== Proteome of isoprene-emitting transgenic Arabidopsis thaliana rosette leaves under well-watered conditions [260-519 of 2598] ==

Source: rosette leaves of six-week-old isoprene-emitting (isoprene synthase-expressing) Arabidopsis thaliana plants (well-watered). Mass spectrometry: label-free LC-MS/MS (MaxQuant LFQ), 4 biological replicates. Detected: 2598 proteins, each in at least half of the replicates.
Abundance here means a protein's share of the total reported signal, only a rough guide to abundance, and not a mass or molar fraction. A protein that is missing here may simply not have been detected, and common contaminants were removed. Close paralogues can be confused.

rank	gene name	protein name	amount (ppm)	seen in
260	CP29B	RNA-binding protein CP29B, chloroplastic	600	4/4
261	RPL11B/RPL11A	Large ribosomal subunit protein uL5y/uL5x/uL5w	580	4/4
262	GLN1-2	Glutamine synthetase cytosolic isozyme 1-2	580	4/4
263	At5g58330	Malate dehydrogenase [NADP], chloroplastic	580	4/4
264	At1g71500	Uncharacterized protein At1g71500	580	4/4
265	LHCA2	Photosystem I chlorophyll a/b-binding protein 2, chloroplastic	570	4/4
266	CAC2	Biotin carboxylase, chloroplastic	570	4/4
267	RPL6B/RPL6C	Large ribosomal subunit protein eL6y	570	4/4
268	MPA1	Puromycin-sensitive aminopeptidase	570	4/4
269	CHLI1	Magnesium-chelatase subunit ChlI-1, chloroplastic	570	4/4
270	RPL14B	Large ribosomal subunit protein eL14y	560	4/4
271	BGLU44	Beta-glucosidase 44	560	4/4
272	RPL11	Large ribosomal subunit protein uL11c	560	4/4
273	At1g30230	Elongation factor 1-delta 1	560	4/4
274	rps3	Small ribosomal subunit protein uS3c	560	4/4
275	RGP2	UDP-arabinopyranose mutase 2	560	4/4
276	OEP161	Outer envelope pore protein 16-1, chloroplastic	550	4/4
277	RPL6	Large ribosomal subunit protein uL6c	550	4/4
278	At3g54400	Peptidase A1 domain-containing protein	550	4/4
279	rpl2-A	Large ribosomal subunit protein uL2cz/uL2cy	550	4/4
280	At2g10940	At2g10940/F15K19.1	540	4/4
281	GRF3	14-3-3-like protein GF14 psi	540	4/4
282	rpl14	Large ribosomal subunit protein uL14c	540	4/4
283	OOP	Organellar oligopeptidase A, chloroplastic/mitochondrial	540	4/4
284	At1g56190	Phosphoglycerate kinase 2, chloroplastic	530	4/4
285	RPL7AA	Large ribosomal subunit protein eL8z	530	4/4
286	MOD1	Enoyl-[acyl-carrier-protein] reductase [NADH], chloroplastic	530	4/4
287	PAE7	Pectin acetylesterase 7	530	4/4
288	RPS5A	Small ribosomal subunit protein uS7z	520	4/4
289	TIC110	Protein TIC110, chloroplastic	520	4/4
290	AT5G44020.1		510	4/4
291	RPL27C	Large ribosomal subunit protein eL27x	510	4/4
292	FBA5	Fructose-bisphosphate aldolase 5, cytosolic	510	4/4
293	DAP	LL-diaminopimelate aminotransferase, chloroplastic	510	4/4
294	HEME2	Uroporphyrinogen decarboxylase 2, chloroplastic	500	4/4
295	RPS3AA	Small ribosomal subunit protein eS1z	500	4/4
296	PATL2	Patellin-2	500	4/4
297	ALAAT1	Alanine aminotransferase 1, mitochondrial	500	4/4
298	At1g75040	Pathogenesis-related protein 5	500	4/4
299	NIR1	Ferredoxin--nitrite reductase, chloroplastic	500	4/4
300	HSP90-7	Endoplasmin homolog	490	4/4
301	RPL10A	Large ribosomal subunit protein uL16z	490	4/4
302	At1g78830	EP1-like glycoprotein 2	490	4/4
303	COR47	Dehydrin COR47	490	4/4
304	At1g13930	Nodulin-related protein 2	480	4/4
305	RPS16A	Small ribosomal subunit protein uS9z	480	4/4
306	rps2	Small ribosomal subunit protein uS2c	480	4/4
307	TRXM2	Thioredoxin M2, chloroplastic	480	4/4
308	At1g67280	Probable lactoylglutathione lyase, chloroplastic	480	4/4
309	RPE	Ribulose-5-phosphate-3-epimerase, chloroplastic	480	4/4
310	MPPalpha1	Probable mitochondrial-processing peptidase subunit alpha-1, mitochondrial	480	4/4
311	RPS14A	Small ribosomal subunit protein uS11z	480	4/4
312	At5g06290	2-Cys peroxiredoxin BAS1-like, chloroplastic	470	4/4
313	RPL5	Large ribosomal subunit protein uL5c	470	4/4
314	PGM1	2,3-bisphosphoglycerate-independent phosphoglycerate mutase 1	470	4/4
315	BGLU18	Beta-D-glucopyranosyl abscisate beta-glucosidase	470	4/4
316	VHA-C	V-type proton ATPase subunit C	470	4/4
317	HSP70-10	Heat shock 70 kDa protein 10, mitochondrial	460	4/4
318	PSB27-1	Photosystem II repair protein PSB27-H1, chloroplastic	460	4/4
319	RIDA	Reactive Intermediate Deaminase A, chloroplastic	460	4/4
320	EMB2360	Glutathione reductase, chloroplastic	450	4/4
321	TIC62	Protein TIC 62, chloroplastic	450	4/4
322	At5g38660	Uncharacterized protein At5g38660	450	4/4
323	GEP	Probable glutamyl endopeptidase, chloroplastic	450	4/4
324	CYP18-4	Peptidyl-prolyl cis-trans isomerase CYP18-4	450	4/4
325	LTA2	Dihydrolipoyllysine-residue acetyltransferase component 4 of pyruvate dehydrogenase complex, chloroplastic	450	4/4
326	CRD1	Magnesium-protoporphyrin IX monomethyl ester [oxidative] cyclase, chloroplastic	450	4/4
327	RPL27AC/RPL27AB	Large ribosomal subunit protein uL15x	440	4/4
328	MET1	Protein MET1, chloroplastic	440	4/4
329	AED3	Aspartyl protease AED3	440	4/4
330	METK3	S-adenosylmethionine synthase 3	440	4/4
331	At1g52740/At4g13570/H2AV/…	Probable histone H2A variant 3	430	4/4
332	At5g02240	Uncharacterized protein At5g02240	430	4/4
333	VDAC1	Mitochondrial outer membrane protein porin 1	430	4/4
334	AOR	NADPH-dependent alkenal/one oxidoreductase, chloroplastic	430	4/4
335	HSP90-5	Heat shock protein 90-5, chloroplastic	420	4/4
336	AT5G37780.1		420	4/4
337	RPL5B	Large ribosomal subunit protein uL18y	420	4/4
338	RPL18AB/RPL18AD/RPL18A1	Large ribosomal subunit protein eL20y	420	4/4
339	CNX1	Calnexin homolog 1	420	4/4
340	RRF	Ribosome-recycling factor, chloroplastic	420	4/4
341	RPS10A	Small ribosomal subunit protein eS10z	420	4/4
342	STR9	Rhodanese-like domain-containing protein 9, chloroplastic	410	4/4
343	At1g09310	T31J12.3 protein	410	4/4
344	rps4	Small ribosomal subunit protein uS4c	410	4/4
345	GPX6	Probable phospholipid hydroperoxide glutathione peroxidase 6, mitochondrial	410	4/4
346	TPP2	Tripeptidyl-peptidase 2	410	4/4
347	DIT1	Dicarboxylate transporter 1, chloroplastic	410	4/4
348	VHA-a3	V-type proton ATPase subunit a3	400	4/4
349	RPP0B/RPP0A/RPP0C	Large ribosomal subunit protein uL10y	400	4/4
350	GLX1	Lactoylglutathione lyase GLX1	400	4/4
351	PIP1.4	Probable aquaporin PIP1-4	400	4/4
352	YchF1	Obg-like ATPase 1	400	4/4
353	GRF9	14-3-3-like protein GF14 mu	400	4/4
354	At1g03680	Thioredoxin M1, chloroplastic	400	4/4
355	PAE1	Proteasome subunit alpha type-5-A	400	4/4
356	AT3G61540.1		390	3/4
357	AT3G28300.1		390	4/4
358	XYL1	Alpha-xylosidase 1	390	4/4
359	APX3	L-ascorbate peroxidase 3	390	4/4
360	At5g19510	Elongation factor 1-beta 2	390	4/4
361	CPX1	Coproporphyrinogen-III oxidase 1, chloroplastic	390	4/4
362	At3g55410	2-oxoglutarate dehydrogenase, E1 subunit-like protein	390	4/4
363	NDPK3	Nucleoside diphosphate kinase III, chloroplastic/mitochondrial	390	4/4
364	HOL1	Thiocyanate methyltransferase 1	390	4/4
365	ACLB-1	ATP-citrate synthase beta chain protein 1	390	4/4
366	PDH2	Pyruvate dehydrogenase E1 component subunit beta-1, mitochondrial	380	4/4
367	HSP70-3	Heat shock 70 kDa protein 3	380	4/4
368	rpl16	Large ribosomal subunit protein uL16c	380	4/4
369	RER4	Protein RETICULATA-RELATED 4, chloroplastic	380	4/4
370	GWD3	Phosphoglucan, water dikinase, chloroplastic	380	4/4
371	RPS13B	Small ribosomal subunit protein uS15y	380	4/4
372	GLDP2	Glycine dehydrogenase (decarboxylating) 2, mitochondrial	380	4/4
373	RPL17A/RPL17B	Large ribosomal subunit protein uL22z	380	4/4
374	ALDH2B4	Aldehyde dehydrogenase family 2 member B4, mitochondrial	380	4/4
375	FFC	Signal recognition particle subunit SRP54, chloroplastic	380	4/4
376	At1g49750	At1g49750	380	4/4
377	APM1	Aminopeptidase M1	380	4/4
378	RPS15AA	Small ribosomal subunit protein uS8z/uS8w	370	4/4
379	P5CSA	Delta-1-pyrroline-5-carboxylate synthase A	370	4/4
380	At5g22880/At3g46030/At1g07790/…	Histone H2B.10	370	4/4
381	At2g34460	Uncharacterized protein At2g34460, chloroplastic	370	4/4
382	VHA-D	V-type proton ATPase subunit D	370	4/4
383	PHS1	Alpha-glucan phosphorylase 1	370	4/4
384	At3g15360	Thioredoxin M4, chloroplastic	370	4/4
385	RPS11A	Small ribosomal subunit protein uS17z	370	4/4
386	CP31A	31 kDa ribonucleoprotein, chloroplastic	370	4/4
387	CYSC1	Bifunctional L-3-cyanoalanine synthase/cysteine synthase C1, mitochondrial	370	4/4
388	SFGH	S-formylglutathione hydrolase	370	4/4
389	At3g59780	Rhodanese/Cell cycle control phosphatase superfamily protein	370	4/4
390	At2g20420	Succinate--CoA ligase [ADP-forming] subunit beta, mitochondrial	360	4/4
391	At4g02530	Thylakoid lumenal 16.5 kDa protein, chloroplastic	360	4/4
392	THI1	Thiamine thiazole synthase, chloroplastic	360	4/4
393	RPL10AA	Large ribosomal subunit protein uL1z	360	4/4
394	AMY3	Alpha-amylase 3, chloroplastic	360	4/4
395	POP2	Gamma-aminobutyrate transaminase POP2, mitochondrial	360	4/4
396	RPL9	Large ribosomal subunit protein bL9c	350	4/4
397	RPL4	Large ribosomal subunit protein uL4c	350	4/4
398	ASP1	Aspartate aminotransferase, mitochondrial	350	4/4
399	VHA-H	V-type proton ATPase subunit H	350	4/4
400	At1g29880	Glycine--tRNA ligase, mitochondrial 1	350	4/4
401	RD29A	Low-temperature-induced 78 kDa protein	350	4/4
402	HTR2/At1g13370/MGH3/…	Histone H3.1	350	4/4
403	PIP2-7	Aquaporin PIP2-7	350	4/4
404	DPE2	4-alpha-glucanotransferase DPE2	350	4/4
405	HSP70-15	Heat shock 70 kDa protein 15	350	4/4
406	RPS6B	Small ribosomal subunit protein eS6y	350	4/4
407	AT5G19780.1		350	4/4
408	CARB	Carbamoyl phosphate synthase arginine-specific large chain, chloroplastic	340	4/4
409	HSP70-7	Heat shock 70 kDa protein 7, chloroplastic	340	4/4
410	ACR11	ACT domain-containing protein ACR11	340	4/4
411	At1g23190	Probable phosphoglucomutase, cytoplasmic 1	330	4/4
412	PDIL2-1	Protein disulfide-isomerase like 2-1	330	4/4
413	CAC3	Acetyl-coenzyme A carboxylase carboxyl transferase subunit alpha, chloroplastic	330	4/4
414	CLPB3	Chaperone protein ClpB3, chloroplastic	330	4/4
415	IIL1	3-isopropylmalate dehydratase large subunit, chloroplastic	330	4/4
416	FBA3	Fructose-bisphosphate aldolase 3, chloroplastic	330	4/4
417	PGD3	6-phosphogluconate dehydrogenase, decarboxylating 3, chloroplastic	330	4/4
418	BOU	Mitochondrial carnitine/acylcarnitine carrier-like protein	330	4/4
419	MS2	5-methyltetrahydropteroyltriglutamate--homocysteine methyltransferase 2	330	4/4
420	AXS1	UDP-D-apiose/UDP-D-xylose synthase 1	330	4/4
421	At3g08030	Uncharacterized protein At3g08030	330	4/4
422	rps5	Small ribosomal subunit protein uS5c	330	4/4
423	RPL23A	Large ribosomal subunit protein uL14x/uL14z/uL14y	330	4/4
424	ALDH5F1	Succinate-semialdehyde dehydrogenase, mitochondrial	320	4/4
425	PGDH1	D-3-phosphoglycerate dehydrogenase 1, chloroplastic	320	4/4
426	RPL19A	Large ribosomal subunit protein eL19x	320	4/4
427	TIL	Temperature-induced lipocalin-1	320	4/4
428	WIN1	Acetylornithine aminotransferase, chloroplastic/mitochondrial	320	4/4
429	SYT1	Synaptotagmin-1	320	4/4
430	TIC55	Protein TIC 55, chloroplastic	320	4/4
431	BCA4	Beta carbonic anhydrase 4	320	4/4
432	NDPK2	Nucleoside diphosphate kinase II, chloroplastic	320	4/4
433	At1g09640	Probable elongation factor 1-gamma 1	320	4/4
434	At5g20950	Beta-D-glucan exohydrolase-like protein	320	4/4
435	AT3G44100.1		320	4/4
436	E1 ALPHA	Pyruvate dehydrogenase E1 component subunit alpha-1, mitochondrial	320	4/4
437	At3g52990	Pyruvate kinase	320	4/4
438	At4g18440	Adenylosuccinate lyase	310	4/4
439	At5g55070	Dihydrolipoyllysine-residue succinyltransferase component of 2-oxoglutarate dehydrogenase complex 1, mitochondrial	310	4/4
440	RPL4D	Large ribosomal subunit protein uL4y	310	4/4
441	PAP8	Probable plastid-lipid-associated protein 8, chloroplastic	310	4/4
442	ACO1	Aconitate hydratase 1	310	4/4
443	PAP1	Probable plastid-lipid-associated protein 1, chloroplastic	310	4/4
444	rps8	Small ribosomal subunit protein uS8c	310	4/4
445	AOC2	Allene oxide cyclase 2, chloroplastic	300	4/4
446	PIP1-2	Aquaporin PIP1-2	300	4/4
447	SS1	Starch synthase 1, chloroplastic/amyloplastic	300	4/4
448	CHLH	Magnesium-chelatase subunit ChlH, chloroplastic	300	4/4
449	KAS1	3-oxoacyl-[acyl-carrier-protein] synthase I, chloroplastic	300	4/4
450	RPT6A/RPT6B	26S proteasome regulatory subunit 8 homolog A	300	4/4
451	GSTL3	Glutathione S-transferase L3	300	4/4
452	COR15B	Protein COLD-REGULATED 15B, chloroplastic	300	4/4
453	AT3G47800.1		300	4/4
454	At5g13450	ATP synthase subunit O, mitochondrial	300	4/4
455	At3g13930	Dihydrolipoyllysine-residue acetyltransferase component 2 of pyruvate dehydrogenase complex, mitochondrial	300	4/4
456	At5g07030	Peptidase A1 domain-containing protein	300	4/4
457	RABB1C	Ras-related protein RABB1c	300	4/4
458	IMDH1	3-isopropylmalate dehydrogenase 1, chloroplastic	290	4/4
459	RPS13	Small ribosomal subunit protein uS13c	290	4/4
460	ZEP	Zeaxanthin epoxidase, chloroplastic	290	4/4
461	PDX11	Pyridoxal 5'-phosphate synthase subunit PDX1.1	290	4/4
462	RPL10	Large ribosomal subunit protein uL10c	290	4/4
463	RPS26B	Small ribosomal subunit protein eS26z	290	4/4
464	RPL21	Large ribosomal subunit protein bL21c	290	4/4
465	SAR1A	Small COPII coat GTPase SAR1A	290	4/4
466	PAP4	Probable plastid-lipid-associated protein 4, chloroplastic	290	4/4
467	ERD10	Dehydrin ERD10	290	4/4
468	EMB1467	NADH dehydrogenase [ubiquinone] iron-sulfur protein 1, mitochondrial	290	4/4
469	DHAR3	Glutathione S-transferase DHAR3, chloroplastic	280	4/4
470	At5g47190	Large ribosomal subunit protein bL19cy	280	4/4
471	RPL30C/RPL30A	Large ribosomal subunit protein eL30x	280	4/4
472	EBP1	ERBB-3 BINDING PROTEIN 1	280	4/4
473	PURA	Adenylosuccinate synthetase, chloroplastic	280	4/4
474	At1g62020	Coatomer subunit alpha-1	280	4/4
475	DRP1A	Phragmoplastin DRP1A	280	4/4
476	HEMB1	Delta-aminolevulinic acid dehydratase 1, chloroplastic	280	4/4
477	At4g31480/At4g31490	Coatomer subunit beta-1	280	4/4
478	PAP3	Probable plastid-lipid-associated protein 3, chloroplastic	280	4/4
479	PHB3/PHB4	Prohibitin-3, mitochondrial	280	4/4
480	PPL1	PsbP-like protein 1, chloroplastic	280	4/4
481	PPC1	Phosphoenolpyruvate carboxylase 1	280	4/4
482	ALATS	Alanine--tRNA ligase	280	4/4
483	GDI2	Guanosine nucleotide diphosphate dissociation inhibitor 2	280	4/4
484	RPS19A	Small ribosomal subunit protein eS19z	280	4/4
485	At4g27700	Rhodanese-like domain-containing protein 14, chloroplastic	270	4/4
486	RPL13AB	Large ribosomal subunit protein uL13y	270	4/4
487	ASP2	Aspartate aminotransferase, cytoplasmic isozyme 1	270	4/4
488	At1g52510	(thale cress) hypothetical protein	270	4/4
489	PLAT1	PLAT domain-containing protein 1	270	4/4
490	ACO2	Aconitate hydratase 2, mitochondrial	270	4/4
491	ATP4	ATP synthase protein MI25	270	4/4
492	CBBY	CBBY-like protein	270	4/4
493	RPN2	Dolichyl-diphosphooligosaccharide--protein glycosyltransferase subunit 2	270	4/4
494	CLPR4	ATP-dependent Clp protease proteolytic subunit-related protein 4, chloroplastic	270	4/4
495	THFS	Formate--tetrahydrofolate ligase	270	4/4
496	LACS4	Long chain acyl-CoA synthetase 4	260	4/4
497	GSTF6/GSTF7	Glutathione S-transferase F6	260	4/4
498	AT3G52500.1		260	4/4
499	UPP	Uracil phosphoribosyltransferase, chloroplastic	260	4/4
500	RPL24	Large ribosomal subunit protein uL24c	260	4/4
501	CSY4	Citrate synthase 4, mitochondrial	260	4/4
502	RPL13	Large ribosomal subunit protein uL13c	260	4/4
503	TSN2	Ribonuclease TUDOR 2	260	4/4
504	GLN1-1	Glutamine synthetase cytosolic isozyme 1-1	260	4/4
505	UBA1	Ubiquitin-activating enzyme E1 1	260	4/4
506	RPL21E/RPL21A	Large ribosomal subunit protein eL21x/eL21w	260	4/4
507	TIF3A1	Eukaryotic translation initiation factor 3 subunit A	260	4/4
508	At4g34450	Coatomer subunit gamma	260	4/4
509	LLP	Lectin-like protein	260	4/4
510	RPL29	Large ribosomal subunit protein uL29c	260	4/4
511	PGI1	Glucose-6-phosphate isomerase 1, chloroplastic	260	4/4
512	PER34	Peroxidase 34	260	4/4
513	GAMMACA2	Gamma carbonic anhydrase 2, mitochondrial	260	4/4
514	ALDH2C4	Aldehyde dehydrogenase family 2 member C4	250	4/4
515	SBP2	Selenium-binding protein 2	250	4/4
516	SOQ1	Protein SUPPRESSOR OF QUENCHING 1, chloroplastic	250	4/4
517	RPL26A	Large ribosomal subunit protein uL24z	250	4/4
518	At3g23600	Dienelactone hydrolase domain-containing protein	250	4/4
519	RPS20	Small ribosomal subunit protein bS20c	250	4/4